PCB 28

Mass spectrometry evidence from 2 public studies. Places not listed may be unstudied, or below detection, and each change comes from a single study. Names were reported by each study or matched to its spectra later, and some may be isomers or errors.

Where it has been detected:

- visceral adipose tissue (Homo sapiens)  1 study
- liver (Homo sapiens)  1 study
- subcutaneous adipose tissue (Homo sapiens)  1 study
- blood serum (Homo sapiens)  1 study

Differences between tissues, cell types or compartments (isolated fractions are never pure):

- subcutaneous vs visceral adipose tissue [Homo sapiens]: 3.1-fold higher (n=11)